## Mus musculus Ap4e1 (AP-4 complex subunit epsilon-1)

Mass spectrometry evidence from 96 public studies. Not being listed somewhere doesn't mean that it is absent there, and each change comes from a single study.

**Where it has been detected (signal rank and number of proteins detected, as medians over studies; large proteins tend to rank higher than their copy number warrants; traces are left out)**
* reticulocytes — rank 430 of 2500 (1 study)
* T-cell blasts — rank 890 of 4100 (1 study)
* small intestine — rank 1700 of 6900 (1 study)
* B16-F10 cells — rank 1800 of 7400 (1 study)
* muscle — rank 1400 of 3500 (1 study)
* glomeruli — rank 2700 of 9700 (1 study)
* mammary xenograft tumor (Homo sapiens with Mus musculus) — rank 2700 of 8100 (1 study)
* B cells — rank 2600 of 7500 (1 study)
* posterior presomitic mesoderm — rank 2700 of 7400 (1 study)
* diaphragm — rank 2600 of 6100 (1 study)
* ML-1 cells — rank 2900 of 7000 (1 study)
* Th2 cells — rank 3100 of 7200 (1 study)
* liver — rank 3100 of 7000 (15 studies, middle half 2500 to 4400)
* skeletal muscle — rank 2300 of 3800 (4 studies, 920 to 4900)
* podocytes — rank 3400 of 7400 (1 study)
* IMG microglial cells — rank 3500 of 8100 (1 study)
* heart — rank 3000 of 5900 (1 study)
* retina — rank 3300 of 6500 (2 studies, 3200 to 3400)
* brain — rank 3500 of 7200 (6 studies, 1400 to 5800)
* colon epithelial cells — rank 3400 of 6800 (3 studies, 2400 to 4800)
* embryo head — rank 3700 of 7400 (1 study)
* anterior presomitic mesoderm — rank 3700 of 7500 (1 study)
* somites — rank 3900 of 7500 (1 study)
* brown adipose tissue — rank 3300 of 5300 (1 study)
* peritoneal macrophages — rank 3700 of 6800 (1 study)
* leukemia stem cells — rank 3600 of 6100 (2 studies, 1400 to 5700)
* primary neurons — rank 4500 of 9200 (1 study)
* MH22a cells — rank 3700 of 6300 (1 study)
* kidney — rank 4100 of 7700 (4 studies, 3000 to 4200)
* embryonic stem cells — rank 4100 of 7200 (2 studies, 4000 to 4100)
* preosteoclasts — rank 3700 of 5600 (1 study)
* pancreas — rank 4400 of 7900 (1 study)
* bone marrow — rank 4400 of 7600 (2 studies, 3600 to 5100)
* CD8+ T cells — rank 4400 of 7800 (2 studies, 3500 to 5400)
* cerebral cortex — rank 4500 of 7700 (2 studies, 3700 to 5300)
* CD4+ T cells — rank 4300 of 7100 (1 study)
* cortex — rank 4200 of 6700 (1 study)
* spinal cord — rank 4300 of 6900 (1 study)
* bone marrow-derived macrophages — rank 4200 of 6500 (3 studies, 4000 to 4900)
* BV-2 cells — rank 4800 of 8100 (1 study)
* blood progenitor cells — rank 4900 of 8300 (1 study)
* activated B cells — rank 4700 of 7800 (2 studies, 4700 to 4800)
* spermatocytes — rank 4500 of 7000 (1 study)
* MutuDC cells — rank 4300 of 6400 (1 study)
* NIH-3T3 cells — rank 4500 of 6800 (1 study)
* hippocampus — rank 4500 of 6800 (4 studies, 4300 to 4800)
* round spermatids — rank 4700 of 7000 (1 study)
* embryonic fibroblasts — rank 4900 of 7500 (4 studies, 3500 to 5500)
* hepatoma cells — rank 5300 of 8600 (1 study)
* spleen — rank 5300 of 8600 (3 studies, 3900 to 5800)
* cortical neurons — rank 5500 of 8600 (1 study)
* lung — rank 5800 of 9400 (2 studies)
* striatum — rank 5700 of 8800 (1 study)
* spinal cord macrophages — rank 5600 of 8400 (1 study)
* thalamus — rank 6100 of 8800 (1 study)

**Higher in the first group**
* CD8+ T cells from wild-type mice | CD3/CD28 stimulation for 48 h vs not stimulated, Foxk1 knockout | 1.5-fold (n=4)
* CD11b-positive microglia isolated from cerebrum of mice | APP NL-G-F knock-in vs wild type, 12 months old | 1.7-fold (n=3)

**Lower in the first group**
* primary B cells from mouse lymph nodes, activated in culture | rapamycin vs no rapamycin, both with anti-IgM + anti-CD40 + IL-4 | 4.2-fold (n=3)
* EpCAM+ colonic epithelial cells sorted from distal colon of C57BL/6 mice | wild-type C. rodentium-attached cells (6 dpi) vs uninfected | 1.3-fold (n=3)
* EpCAM+ colonic epithelial cells sorted from distal colon of C57BL/6 mice | CRM12 C. rodentium-attached cells (6 dpi) vs uninfected | 1.4-fold (n=3)
* mouse embryonic fibroblasts and early iPSC colonies during reprogramming with Yamanaka factors | CYLD-deficient vs wild-type, day 3 of reprogramming | quantified only in WT day 3 (n=3)

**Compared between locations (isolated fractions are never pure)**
* Mus musculus | kidney vs brain | 1.3-fold higher (n=2)
* Mus musculus T-cell blasts | exosomes vs parental cell lysate | 22-fold lower (n=3)
* Mus musculus T-cell blasts | TIS vs parental cell lysate | 8.8-fold lower (n=3)
* Mus musculus T-cell blasts | exosomes vs parental cell lysate | 2.3-fold lower (n=3)

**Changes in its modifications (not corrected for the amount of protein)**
* S851 phosphorylation (Q80V94): 3T3-L1 adipocytes differentiated in culture from fibroblasts | BCNU and auranofin (2 h) vs untreated, both stimulated with insulin | 1.7-fold higher (n=4)
* S851 phosphorylation (Q80V94): 3T3-L1 adipocytes differentiated in culture from fibroblasts | insulin stimulation vs no insulin, both untreated | 4.1-fold higher (n=4)
* S851 phosphorylation (Q80V94): mouse 3T3-L1 adipocytes differentiated in culture | insulin (100 nM, 10 min) vs no insulin, in control cells | 4.3-fold higher (n=6)
* S851 phosphorylation (Q80V94): mouse 3T3-L1 adipocytes differentiated in culture | insulin (100 nM, 10 min) vs no insulin, in MPQ-treated cells | 9.7-fold higher (n=4)
* S851 phosphorylation (Q80V94): mouse 3T3-L1 adipocytes differentiated in culture | insulin (100 nM, 10 min) vs no insulin, in antimycin A-treated cells | 3.1-fold higher (n=4)
* S851 phosphorylation (Q80V94): mouse 3T3-L1 adipocytes differentiated in culture | chronic insulin vs untreated, both insulin-stimulated | 4.7-fold lower (n=4)
* S851 phosphorylation (Q80V94): mouse 3T3-L1 adipocytes differentiated in culture | TNF vs untreated, both insulin-stimulated | 1.9-fold lower (n=4)
* S851 phosphorylation (Q80V94): mouse Ba/F3 pro-B cells expressing JAK2 | EPO vs untreated, wild-type JAK2 | 2.7-fold higher (n=4)
* S851 phosphorylation (Q80V94): mouse Ba/F3 pro-B cells expressing JAK2 | ruxolitinib and EPO vs EPO alone, wild-type JAK2 | 6.4-fold lower (n=4)
* S853 phosphorylation (Q80V94): mouse Ba/F3 pro-B cells expressing JAK2 V617F | Ybx1 shRNA knockdown vs non-targeting shRNA | quantified only in shNT control (n=4)
* S853 and/or S857 phosphorylation (Q80V94): mouse Ba/F3 pro-B cells expressing JAK2 | JAK2 V617F vs wild-type JAK2, both untreated | quantified only in V617F untreated (n=4)
* S853 and/or S857 phosphorylation (Q80V94): mouse Ba/F3 pro-B cells expressing JAK2 V617F | MEK inhibitor vs DMSO | quantified only in DMSO (n=4)
* S857 phosphorylation (Q80V94): mouse Ba/F3 pro-B cells expressing JAK2 V617F | Ybx1 shRNA knockdown vs non-targeting shRNA | quantified only in shNT control (n=4)
* S962 phosphorylation (Q80V94): mouse Ba/F3 pro-B cells expressing JAK2 V617F | Ybx1 shRNA knockdown vs non-targeting shRNA | 2-fold lower (n=4)
* S962 phosphorylation (Q80V94): mouse mammary tumour cells with a conditional p38a (Mapk14) allele, SILAC-labelled cultures, phosphopeptide-enriched | p38a deletion (4-hydroxytamoxifen) vs ethanol vehicle | 1.6-fold higher (n=7)